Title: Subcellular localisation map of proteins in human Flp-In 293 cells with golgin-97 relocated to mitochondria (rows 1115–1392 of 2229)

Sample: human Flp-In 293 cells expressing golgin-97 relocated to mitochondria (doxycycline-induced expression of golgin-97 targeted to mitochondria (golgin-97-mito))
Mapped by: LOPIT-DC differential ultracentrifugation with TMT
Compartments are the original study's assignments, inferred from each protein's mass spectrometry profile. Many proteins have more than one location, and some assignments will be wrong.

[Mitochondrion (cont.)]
NADH-ubiquinone oxidoreductase chain 5 (MT-ND5)
Mitochondrial carrier homolog 1 (MTCH1)
Mitochondrial carrier homolog 2 (MTCH2)
Transcription termination factor 3, mitochondrial (MTERF3)
Transcription termination factor 4, mitochondrial (MTERF4)
Mitochondrial fission process protein 1 (MTFP1)
Mitochondrial fission regulator 1 (MTFR1)
Mitochondrial fission regulator 1-like (MTFR1L)
Bifunctional methylenetetrahydrofolate dehydrogenase/cyclohydrolase, mitochondrial (MTHFD2)
Translation initiation factor IF-2, mitochondrial (MTIF2)
Mitochondrial nucleoid-associated protein 1 (MTNAP1)
5-taurinomethyluridine-[tRNA] synthase subunit MTO1, mitochondrial (MTO1)
Poly(A) RNA polymerase, mitochondrial (MTPAP)
Metaxin-1 (MTX1)
Metaxin-2 (MTX2)
Metaxin-3 (MTX3)
Mitochondrial ubiquitin ligase activator of NFKB 1 (MUL1)
Unconventional myosin-XIX (MYO19)
NAD kinase 2, mitochondrial (NADK2)
Asparaginyl-tRNA synthetase (NARS2)
NADH dehydrogenase [ubiquinone] 1 alpha subcomplex subunit 10, mitochondrial (NDUFA10)
NADH dehydrogenase [ubiquinone] 1 alpha subcomplex subunit 11 (NDUFA11)
NADH dehydrogenase [ubiquinone] 1 alpha subcomplex subunit 12 (NDUFA12)
NADH dehydrogenase [ubiquinone] 1 alpha subcomplex subunit 13 (NDUFA13)
NADH dehydrogenase [ubiquinone] 1 alpha subcomplex subunit 2 (NDUFA2)
NADH dehydrogenase [ubiquinone] 1 alpha subcomplex subunit 3 (NDUFA3)
Cytochrome c oxidase subunit NDUFA4 (NDUFA4)
NADH dehydrogenase [ubiquinone] 1 alpha subcomplex subunit 5 (NDUFA5)
NADH dehydrogenase [ubiquinone] 1 alpha subcomplex subunit 6 (NDUFA6)
NADH dehydrogenase [ubiquinone] 1 alpha subcomplex subunit 7 (NDUFA7)
NADH dehydrogenase [ubiquinone] 1 alpha subcomplex subunit 8 (NDUFA8)
NADH dehydrogenase [ubiquinone] 1 alpha subcomplex subunit 9, mitochondrial (NDUFA9)
Acyl carrier protein, mitochondrial (NDUFAB1)
Complex I intermediate-associated protein 30, mitochondrial (NDUFAF1)
NADH dehydrogenase [ubiquinone] 1 alpha subcomplex assembly factor 2 (NDUFAF2)
NADH dehydrogenase [ubiquinone] 1 alpha subcomplex assembly factor 3 (NDUFAF3)
NADH dehydrogenase [ubiquinone] 1 alpha subcomplex assembly factor 4 (NDUFAF4)
Protein arginine methyltransferase NDUFAF7, mitochondrial (NDUFAF7)
NADH dehydrogenase [ubiquinone] 1 beta subcomplex subunit 1 (NDUFB1)
NADH dehydrogenase [ubiquinone] 1 beta subcomplex subunit 10 (NDUFB10)
NADH dehydrogenase [ubiquinone] 1 beta subcomplex subunit 11, mitochondrial (NDUFB11)
NADH dehydrogenase [ubiquinone] 1 beta subcomplex subunit 3 (NDUFB3)
NADH dehydrogenase [ubiquinone] 1 beta subcomplex subunit 5, mitochondrial (NDUFB5)
NADH dehydrogenase [ubiquinone] 1 beta subcomplex subunit 6 (NDUFB6)
NADH dehydrogenase [ubiquinone] 1 beta subcomplex subunit 7 (NDUFB7)
NADH dehydrogenase [ubiquinone] 1 beta subcomplex subunit 8, mitochondrial (NDUFB8)
NADH dehydrogenase [ubiquinone] 1 beta subcomplex subunit 9 (NDUFB9)
NADH dehydrogenase [ubiquinone] 1 subunit C2 (NDUFC2)
NADH-ubiquinone oxidoreductase 75 kDa subunit, mitochondrial (NDUFS1)
NADH dehydrogenase [ubiquinone] iron-sulfur protein 2, mitochondrial (NDUFS2)
NADH dehydrogenase [ubiquinone] iron-sulfur protein 3, mitochondrial (NDUFS3)
NADH dehydrogenase [ubiquinone] iron-sulfur protein 4, mitochondrial (NDUFS4)
NADH dehydrogenase [ubiquinone] iron-sulfur protein 5 (NDUFS5)
NADH dehydrogenase [ubiquinone] iron-sulfur protein 6, mitochondrial (NDUFS6)
NADH dehydrogenase [ubiquinone] iron-sulfur protein 7, mitochondrial (NDUFS7)
NADH dehydrogenase [ubiquinone] iron-sulfur protein 8, mitochondrial (NDUFS8)
NADH dehydrogenase [ubiquinone] flavoprotein 1, mitochondrial (NDUFV1)
NADH dehydrogenase [ubiquinone] flavoprotein 2, mitochondrial (NDUFV2)
Cysteine desulfurase (NFS1)
NFU1 iron-sulfur cluster scaffold homolog, mitochondrial (NFU1)
Protein NipSnap homolog 1 (NIPSNAP1)
Protein NipSnap homolog 2 (NIPSNAP2)
Protein NipSnap homolog 3A (NIPSNAP3A) | annotated in UniProt as cytoplasm and cytosol
Neurolysin, mitochondrial (NLN)
NLR family member X1 (NLRX1)
Nucleoside diphosphate kinase 3 (NME3)
Nucleoside diphosphate kinase, mitochondrial (NME4)
NAD(P) transhydrogenase, mitochondrial (NNT)
5-cytosine rRNA methyltransferase NSUN4 (NSUN4)
Cytosolic 5'-nucleotidase 3A (NT5C3A) | annotated in UniProt as cytoplasm and endoplasmic reticulum
5'-nucleotidase domain-containing protein 2 (NT5DC2) | annotated in UniProt as cytoplasm
5'-nucleotidase domain-containing protein 3 (NT5DC3)
Iron-sulfur cluster transfer protein NUBPL (NUBPL)
Ornithine aminotransferase, mitochondrial (OAT)
OCIA domain-containing protein 1 (OCIAD1) | annotated in UniProt as endosome
OCIA domain-containing protein 2 (OCIAD2)
2-oxoglutarate dehydrogenase complex component E1 (OGDH)
Dynamin-like GTPase OPA1, mitochondrial (OPA1)
tRNA N6-adenosine threonylcarbamoyltransferase, mitochondrial (OSGEPL1)
Mitochondrial inner membrane protein OXA1L (OXA1L)
Succinyl-CoA:3-ketoacid coenzyme A transferase 1, mitochondrial (OXCT1)
Oxidoreductase NAD-binding domain-containing protein 1 (OXNAD1)
Mitochondrial import inner membrane translocase subunit TIM16 (PAM16)
Presenilin-associated rhomboid-like protein, mitochondrial (PARL)
Probable proline--tRNA ligase, mitochondrial (PARS2)
Pyruvate carboxylase, mitochondrial (PC)
Phosphoenolpyruvate carboxykinase [GTP], mitochondrial (PCK2)
2',5'-phosphodiesterase 12 (PDE12)
Peptide deformylase, mitochondrial (PDF)
Pyruvate dehydrogenase E1 component subunit alpha, somatic form, mitochondrial (PDHA1)
Pyruvate dehydrogenase E1 component subunit beta, mitochondrial (PDHB)
Pyruvate dehydrogenase protein X component, mitochondrial (PDHX)
[Pyruvate dehydrogenase (acetyl-transferring)] kinase isozyme 1, mitochondrial (PDK1)
[Pyruvate dehydrogenase (acetyl-transferring)] kinase isozyme 2, mitochondrial (PDK2)
[Pyruvate dehydrogenase (acetyl-transferring)] kinase isozyme 3, mitochondrial (PDK3)
[Pyruvate dehydrogenase [acetyl-transferring]]-phosphatase 1, mitochondrial (PDP1)
Pyruvate dehydrogenase phosphatase regulatory subunit, mitochondrial (PDPR)
All trans-polyprenyl-diphosphate synthase PDSS1 (PDSS1)
Phosphatidylserine decarboxylase proenzyme, mitochondrial (PISD)
Presequence protease, mitochondrial (PITRM1)
Mitochondrial cardiolipin hydrolase (PLD6)
Plasminogen receptor (KT) (PLGRKT) | annotated in UniProt as cell membrane
Mitochondrial-processing peptidase subunit alpha (PMPCA)
Mitochondrial-processing peptidase subunit beta (PMPCB)
Probable thioesterase PNKD (PNKD)
Polyribonucleotide nucleotidyltransferase 1, mitochondrial (PNPT1)
Polymerase delta-interacting protein 2 (POLDIP2)
DNA polymerase subunit gamma-1 (POLG)
DNA-directed RNA polymerase, mitochondrial (POLRMT)
Inorganic pyrophosphatase 2, mitochondrial (PPA2)
Peptidyl-prolyl cis-trans isomerase F, mitochondrial (PPIF)
Protoporphyrinogen oxidase (PPOX)
Protein phosphatase PTC7 homolog (PPTC7)
Peroxiredoxin-5, mitochondrial (PRDX5)
Prolyl endopeptidase-like (PREPL) | annotated in UniProt as cytoplasm and cytosol
Mitochondrial ribonuclease P catalytic subunit (PRORP)
Pentatricopeptide repeat-containing protein 1, mitochondrial (PTCD1)
Pentatricopeptide repeat-containing protein 2, mitochondrial (PTCD2)
Small ribosomal subunit protein mS39 (PTCD3)
Prostaglandin E synthase 2 (PTGES2) | annotated in UniProt as Golgi and cytoplasm
Prostaglandin reductase 3 (PTGR3) | annotated in UniProt as peroxisome
Phosphatidylglycerophosphatase and protein-tyrosine phosphatase 1 (PTPMT1)
Pseudouridylate synthase 1 homolog (PUS1)
tRNA pseudouridine synthase-like 1 (PUSL1)
Pyrroline-5-carboxylate reductase 1, mitochondrial (PYCR1)
Pyrroline-5-carboxylate reductase 2 (PYCR2)
Glutamyl-tRNA(Gln) amidotransferase subunit A, mitochondrial (QRSL1)
Probable arginine--tRNA ligase, mitochondrial (RARS2)
RCC1-like G exchanging factor-like protein (RCC1L)
Retinol dehydrogenase 13 (RDH13)
Mitochondrial Rho GTPase 1 (RHOT1)
Mitochondrial Rho GTPase 2 (RHOT2)
2-iminobutanoate/2-iminopropanoate deaminase (RIDA)
Regulator of microtubule dynamics protein 1 (RMDN1) | annotated in UniProt as cytoplasm and cytoskeleton
Regulator of microtubule dynamics protein 3 (RMDN3)
Required for meiotic nuclear division protein 1 homolog (RMND1)
Reactive oxygen species modulator 1 (ROMO1)
Mitochondrial mRNA pseudouridine synthase RPUSD3 (RPUSD3)
Pseudouridylate synthase RPUSD4, mitochondrial (RPUSD4)
NAD(P)H oxidoreductase RTN4IP1, mitochondrial (RTN4IP1)
Sorting and assembly machinery component 50 homolog (SAMM50)
Serine--tRNA ligase, mitochondrial (SARS2)
Protein SCO1 homolog, mitochondrial (SCO1)
Protein SCO2 homolog, mitochondrial (SCO2)
Succinate dehydrogenase [ubiquinone] flavoprotein subunit, mitochondrial (SDHA)
Succinate dehydrogenase assembly factor 3, mitochondrial (SDHAF3)
Succinate dehydrogenase [ubiquinone] iron-sulfur subunit, mitochondrial (SDHB)
Epimerase family protein SDR39U1 (SDR39U1)
Sideroflexin-1 (SFXN1)
Sideroflexin-2 (SFXN2)
Sideroflexin-3 (SFXN3)
Sideroflexin-4 (SFXN4)
NAD-dependent protein deacylase sirtuin-5, mitochondrial (SIRT5)
Tricarboxylate transport protein, mitochondrial (SLC25A1)
Mitochondrial dicarboxylate carrier (SLC25A10)
Mitochondrial 2-oxoglutarate/malate carrier protein (SLC25A11)
Electrogenic aspartate/glutamate antiporter SLC25A12, mitochondrial (SLC25A12)
Brain mitochondrial carrier protein 1 (SLC25A14)
Mitochondrial ornithine transporter 1 (SLC25A15)
Mitochondrial thiamine pyrophosphate carrier (SLC25A19)
Mitochondrial carnitine/acylcarnitine carrier protein (SLC25A20)
Mitochondrial 2-oxodicarboxylate carrier (SLC25A21)
Mitochondrial glutamate carrier 1 (SLC25A22)
Mitochondrial adenyl nucleotide antiporter SLC25A24 (SLC25A24)
Solute carrier family 25 member 33 (SLC25A33)
Mitochondrial outer membrane protein SLC25A46 (SLC25A46)
Proton-coupled zinc antiporter SLC30A9, mitochondrial (SLC30A9)
SLC35A4 upstream open reading frame protein (SLC35A4)
Small integral membrane protein 12 (SMIM12) | annotated in UniProt as membrane
Small integral membrane protein 8 (SMIM8) | annotated in UniProt as membrane
Superoxide dismutase [Mn], mitochondrial (SOD2)
Mitochondrial inner membrane m-AAA protease component paraplegin (SPG7)
SPRY domain-containing protein 4 (SPRYD4)
Sulfide:quinone oxidoreductase, mitochondrial (SQOR)
Single-stranded DNA-binding protein, mitochondrial (SSBP1)
StAR-related lipid transfer protein 7, mitochondrial (STARD7)
Stomatin-like protein 2, mitochondrial (STOML2)
Succinate--CoA ligase [ADP-forming] subunit beta, mitochondrial (SUCLA2)
Succinate--CoA ligase [ADP/GDP-forming] subunit alpha, mitochondrial (SUCLG1)
Succinate--CoA ligase [GDP-forming] subunit beta, mitochondrial (SUCLG2)
Sulfite oxidase, mitochondrial (SUOX)
ATP-dependent RNA helicase SUPV3L1, mitochondrial (SUPV3L1)
Surfeit locus protein 1 (SURF1)
Synaptojanin-2-binding protein (SYNJ2BP)
Translational activator of cytochrome c oxidase 1 (TACO1)
Phosphatidate cytidylyltransferase, mitochondrial (TAMM41)
Threonine--tRNA ligase, mitochondrial (TARS2)
TBC1 domain family member 23 (TBC1D23) | annotated in UniProt as Golgi and cytoplasmic vesicle
FAST kinase domain-containing protein 4 (TBRG4)
Tudor and KH domain-containing protein (TDRKH)
Transcription elongation factor, mitochondrial (TEFM)
Transcription factor A, mitochondrial (TFAM)
Dimethyladenosine transferase 1, mitochondrial (TFB1M)
Dimethyladenosine transferase 2, mitochondrial (TFB2M)
Acyl-coenzyme A thioesterase THEM4 (THEM4)
Probable tRNA(His) guanylyltransferase (THG1L)
Threonine synthase-like 1 (THNSL1)
Mitochondrial import inner membrane translocase subunit Tim10 (TIMM10)
Mitochondrial import inner membrane translocase subunit Tim10 B (TIMM10B)
Mitochondrial import inner membrane translocase subunit Tim13 (TIMM13)
Mitochondrial import inner membrane translocase subunit Tim17-A (TIMM17A)
Mitochondrial import inner membrane translocase subunit Tim17-B (TIMM17B)
Mitochondrial import inner membrane translocase subunit Tim21 (TIMM21)
Mitochondrial import inner membrane translocase subunit Tim23 (TIMM23)
Mitochondrial import inner membrane translocase subunit Tim29 (TIMM29)
Mitochondrial import inner membrane translocase subunit TIM44 (TIMM44)
Mitochondrial import inner membrane translocase subunit TIM50 (TIMM50)
Mitochondrial import inner membrane translocase subunit Tim8 A (TIMM8A)
Mitochondrial import inner membrane translocase subunit Tim8 B (TIMM8B)
Mitochondrial import inner membrane translocase subunit Tim9 (TIMM9)
Complex I assembly factor TIMMDC1, mitochondrial (TIMMDC1)
Transmembrane protein 11, mitochondrial (TMEM11)
Transmembrane protein 126A (TMEM126A)
Complex I assembly factor TMEM126B, mitochondrial (TMEM126B)
Transmembrane protein 160 (TMEM160)
Transmembrane protein 65 (TMEM65)
Transmembrane protein 70, mitochondrial (TMEM70)
Mitochondrial import receptor subunit TOM20 homolog (TOMM20)
Mitochondrial import receptor subunit TOM22 homolog (TOMM22)
Mitochondrial import receptor subunit TOM40 homolog (TOMM40)
Mitochondrial import receptor subunit TOM5 homolog (TOMM5)
Mitochondrial import receptor subunit TOM6 homolog (TOMM6)
Mitochondrial import receptor subunit TOM7 homolog (TOMM7)
Mitochondrial import receptor subunit TOM70 (TOMM70)
TraB domain-containing protein (TRABD)
Heat shock protein 75 kDa, mitochondrial (TRAP1)
TP53-regulated inhibitor of apoptosis 1 (TRIAP1)
tRNA methyltransferase 10 homolog C (TRMT10C)
Mitochondrial tRNA-specific 2-thiouridylase 1 (TRMU)
CCA tRNA nucleotidyltransferase 1, mitochondrial (TRNT1)
Elongation factor Ts, mitochondrial (TSFM)
Thiosulfate sulfurtransferase (TST)
Tetratricopeptide repeat protein 19, mitochondrial (TTC19)
Elongation factor Tu, mitochondrial (TUFM)
Twinkle mtDNA helicase (TWNK)
Thioredoxin, mitochondrial (TXN2)
Thioredoxin reductase 2, mitochondrial (TXNRD2)
Ubiquinol-cytochrome c reductase complex assembly factor 1 (UQCC1)
Ubiquinol-cytochrome c reductase complex assembly factor 2 (UQCC2)
Ubiquinol-cytochrome c reductase complex assembly factor 4 (UQCC4)
Ubiquinol-cytochrome c reductase complex assembly factor 6 (UQCC6)
Cytochrome b-c1 complex subunit 9 (UQCR10)
Cytochrome b-c1 complex subunit 7 (UQCRB)
Cytochrome b-c1 complex subunit 1, mitochondrial (UQCRC1)
Cytochrome b-c1 complex subunit 2, mitochondrial (UQCRC2)
Cytochrome b-c1 complex subunit Rieske, mitochondrial (UQCRFS1)
Cytochrome b-c1 complex subunit 6, mitochondrial (UQCRH)
Cytochrome b-c1 complex subunit 8 (UQCRQ)
Ubiquitin carboxyl-terminal hydrolase 30 (USP30)
Valine--tRNA ligase, mitochondrial (VARS2)
Non-selective voltage-gated ion channel VDAC1 (VDAC1)
Non-selective voltage-gated ion channel VDAC2 (VDAC2)
Non-selective voltage-gated ion channel VDAC3 (VDAC3)
von Willebrand factor A domain-containing protein 8 (VWA8)
Tryptophan--tRNA ligase, mitochondrial (WARS2)
Xaa-Pro aminopeptidase 3 (XPNPEP3)
Tyrosine--tRNA ligase, mitochondrial (YARS2)
Endoribonuclease YbeY (YBEY) | annotated in UniProt as nucleus
ATP-dependent zinc metalloprotease YME1L1 (YME1L1)

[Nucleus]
Protein AATF (AATF)
Activator of basal transcription 1 (ABT1)
Actin-related protein 8 (ACTR8)
Double-stranded RNA-specific adenosine deaminase (ADAR)
ATPase family gene 2 protein homolog A (AFG2A) | annotated in UniProt as cytoplasm and mitochondrion
ATPase family gene 2 protein homolog B (AFG2B)
A-kinase anchor protein 17A (AKAP17A)
A-kinase anchor protein 8 (AKAP8)
Apoptosis inhibitor 5 (API5)
DNA dC->dU-editing enzyme APOBEC-3C (APOBEC3C)
Aprataxin (APTX)
RNA helicase aquarius (AQR)
Rho GTPase-activating protein 11A (ARHGAP11A)
ARL14 effector protein (ARL14EP) | annotated in UniProt as cytoplasm
Alpha-tubulin N-acetyltransferase 1 (ATAT1) | annotated in UniProt as cytoplasm and membrane
Activating transcription factor 7-interacting protein 1 (ATF7IP)
Serine-protein kinase ATM (ATM)
Serine/threonine-protein kinase ATR (ATR)
ATR-interacting protein (ATRIP)